Title: Immunoglobulin heavy variable 4-38-2 (IGHV4-38-2) in Homo sapiens

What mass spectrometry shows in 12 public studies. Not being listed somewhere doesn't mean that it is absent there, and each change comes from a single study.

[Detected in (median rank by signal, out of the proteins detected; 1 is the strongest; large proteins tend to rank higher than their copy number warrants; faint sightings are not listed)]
  synovial fluid — no. 54 of 310 (1 study)
  blood serum — no. 220 of 420 (6 studies, 77 to 300)
  melanoma — no. 1100 of 7300 (1 study)
  mammary gland — no. 610 of 950 (1 study)

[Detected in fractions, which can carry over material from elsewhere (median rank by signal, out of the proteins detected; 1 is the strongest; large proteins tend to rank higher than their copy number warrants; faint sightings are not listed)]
  ascites, soluble fraction — no. 67 of 380 (1 study)
  ascites, extracellular vesicles — no. 220 of 1500 (1 study)
  blood plasma, extracellular vesicles — no. 180 of 940 (2 studies, 160 to 200)

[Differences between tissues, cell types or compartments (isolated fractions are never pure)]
  EV-rich SEC fraction vs bulk protein SEC fraction, in Homo sapiens ascites: 7.6× lower (n=12)